# Saccharomyces cerevisiae Transketolase 1 (TKL1)

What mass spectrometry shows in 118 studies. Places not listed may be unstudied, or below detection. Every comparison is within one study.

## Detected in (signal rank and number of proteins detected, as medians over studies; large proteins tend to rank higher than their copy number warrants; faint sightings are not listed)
  cultured cells [no. 87 of 2800 (97 studies, middle half 58 to 120)]
  meiotic cells [no. 100 of 2600 (1 study)]
  colonies [no. 170 of 2500 (1 study)]
  yeast bread (Triticum aestivum with Saccharomyces cerevisiae) [no. 290 of 1400 (1 study)]

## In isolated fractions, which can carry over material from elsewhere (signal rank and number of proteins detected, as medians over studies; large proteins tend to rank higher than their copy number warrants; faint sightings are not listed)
  cultured cells, soluble fraction [no. 66 of 2200 (4 studies, 57 to 86)]
  cultured cells, insoluble fraction [no. 120 of 3000 (2 studies, 86 to 160)]
  cultured cells, cytosol [no. 130 of 2600 (1 study)]
  cultured cells, vacuoles [no. 130 of 1600 (4 studies, 94 to 240)]
  cultured cells, monosome fraction F1 [no. 110 of 1000 (1 study)]
  cultured cells, polysome fraction F2 (disomes) [no. 130 of 920 (1 study)]
  cultured cells, 24,000 g pellet [no. 280 of 3400 (1 study)]
  cultured cells, chromatin [no. 340 of 4300 (2 studies, 310 to 370)]
  cultured cells, polysome fraction F3 [no. 160 of 840 (1 study)]
  cultured cells, 12,000 g pellet [no. 320 of 3600 (1 study)]
  cultured cells, polysome fraction F4 [no. 160 of 810 (1 study)]
  cultured cells, 3,000 g pellet [no. 370 of 3900 (1 study)]
  cultured cells, 1,000 g pellet [no. 370 of 3900 (1 study)]
  cultured cells, nucleus [no. 360 of 3400 (2 studies, 260 to 460)]
  cultured cells, heavy polysome fraction F5 [no. 160 of 680 (1 study)]
  cultured cells, 6,000 g pellet [no. 420 of 4000 (1 study)]
  cultured cells, 78,000 g pellet [no. 350 of 2800 (1 study)]
  cultured cells, mitochondria [no. 460 of 2700 (4 studies, 200 to 860)]
  cultured cells, crude membranes [no. 580 of 3500 (1 study)]
  cultured cells, ribosomes [no. 460 of 1900 (1 study)]

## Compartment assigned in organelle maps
  cytosol [yeast cells]

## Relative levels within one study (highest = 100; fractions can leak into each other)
  fractions of cultured cells: whole 100, crude membranes 22, ER membranes, Rtn1 immunoisolation 20, carbonate-washed membranes 15
  fractions of cultured cells: 100 kDa filter retentate 100, 50 kDa filter retentate 67, 30 kDa filter retentate 3
  fractions of cultured cells: cytosol 100, 3,000 g pellet 26, 1,000 g pellet 23, 24,000 g pellet 20, down to 78,000 g pellet 12

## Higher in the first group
  soluble fraction of Saccharomyces cerevisiae cultures; 46 °C for 30 min vs 25 °C: 1.6× (n=3)
  Saccharomyces cerevisiae cells; Hsf1 depletion with Msn2/Msn4 deletion vs wild type, at 37 °C for 60 min: 1.7× (n=3)
  Saccharomyces cerevisiae anchor-away strain cells; Hsf1 depletion with Msn2/Msn4 deletion vs control strain, at 37 °C for 30 min: 1.6× (n=3)
  clarified lysate of Saccharomyces cerevisiae BY4742 cells from log-phase culture; desiccated and rehydrated soluble fraction vs total lysate: 2.1× (n=3)

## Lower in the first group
  Saccharomyces cerevisiae chemostat cultures at dilution rate 0.2 per hour; nitrogen limitation (C/N 30) vs carbon limitation: 1.7× (n=2)
  Saccharomyces cerevisiae chemostat cultures at dilution rate 0.2 per hour; nitrogen limitation (C/N 50) vs carbon limitation: 1.9× (n=2)
  Saccharomyces cerevisiae chemostat cultures at dilution rate 0.2 per hour; nitrogen limitation (C/N 115) vs carbon limitation: 1.9× (n=2)
  BY4741 yeast cells; NatA knockout vs wild type, both grown on glycerol: 1.7× (n=3)
  sucrose gradient fractions of formaldehyde-crosslinked cytoplasmic extracts from Saccharomyces cerevisiae BY4741 cells; 0.45 mM H2O2 (15 min) vs untreated, monosome fraction: 1.7× (n=4)

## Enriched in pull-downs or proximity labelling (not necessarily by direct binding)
  anti-GFP pull-downs from phosphate-starved Saccharomyces cerevisiae cells; GFP-Atg11 pull-down vs GFP alone: 2.2× (n=4)

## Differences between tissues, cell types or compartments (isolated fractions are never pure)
  high-speed sedimentation fractions of cross-linked lysate of Saccharomyces cerevisiae cells expressing Myc-tagged Tpk3; pellet vs supernatant fraction, unstressed: 21× lower (n=3)
  Saccharomyces cerevisiae cells expressing Elo3 bait grown in SCD complete medium; Elo3-isolated ER membranes vs whole cell lysate: 3.5× lower (n=3)
  Saccharomyces cerevisiae cells expressing Rtn1 bait grown in SCD complete medium; Rtn1-isolated ER membranes vs whole cell lysate: 3× lower (n=3)

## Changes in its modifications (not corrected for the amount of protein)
  S317 phosphorylation (P23254): Saccharomyces cerevisiae wild-type cells grown in synthetic dextrose complete medium; nitrogen starvation vs exponential growth, wild type: 1.6× higher (n=6)
  S335 phosphorylation (P23254): Saccharomyces cerevisiae BY4741 cells; starvation vs exponential growth: 2.2× lower (n=2)
  S362 phosphorylation (P23254): Saccharomyces cerevisiae wild-type cells grown in synthetic dextrose complete medium; nitrogen starvation vs exponential growth, wild type: 2.3× lower (n=6)
  S537 phosphorylation (P23254): Saccharomyces cerevisiae wild-type cells grown in synthetic dextrose complete medium; nitrogen starvation vs exponential growth, wild type: 1.5× higher (n=6)
  S674 phosphorylation (P23254): Saccharomyces cerevisiae wild-type cells grown in synthetic dextrose complete medium; nitrogen starvation vs exponential growth, wild type: 1.8× lower (n=6)
  T364 phosphorylation (P23254): Saccharomyces cerevisiae wild-type cells grown in synthetic dextrose complete medium; nitrogen starvation vs exponential growth, wild type: 2.6× lower (n=6)